## dod-19 – Downstream Of DAF-16 (Regulated by DAF-16), Caenorhabditis elegans [O61874]

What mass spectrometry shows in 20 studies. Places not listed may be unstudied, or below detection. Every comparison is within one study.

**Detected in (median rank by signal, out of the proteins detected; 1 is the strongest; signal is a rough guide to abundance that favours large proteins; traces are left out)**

* young adult  no. 890 of 4900 (3 studies, 620 to 1900)
* intestine  no. 600 of 2100 (1 study)
* whole body  no. 980 of 5100 (3 studies, 420 to 1500)
* larva  no. 840 of 3300 (1 study)
* whole organism  no. 1100 of 4100 (6 studies, 670 to 2200)
* whole animal  no. 1400 of 5000 (3 studies, 1100 to 1400)
* L4 larva  no. 940 of 1700 (1 study)

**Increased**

* single whole adult Caenorhabditis elegans worms; adult day 10 vs adult day 1: 2.6-fold (n=10)
* single whole adult Caenorhabditis elegans worms; adult day 10 vs adult day 5: 1.8-fold (n=10)
* whole daf-2(e1370) mutant Caenorhabditis elegans larvae; L3 larvae (exiting dauer) vs dauer larvae: 120-fold (n=3)
* insoluble protein aggregates from Caenorhabditis elegans; day 6 vs day 0, wild type: 49-fold (n=3)
* whole adult Caenorhabditis elegans worms fed E. coli HT115; adult day 12 vs adult day 2, both control RNAi: 1.9-fold (n=5)

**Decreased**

* whole Caenorhabditis elegans worms; ufd-3 mutant vs wild type: 1.5-fold (n=3)
* whole adult C. elegans worms; day 5 vs day 1 of adulthood, wild type: 2.5-fold (n=4)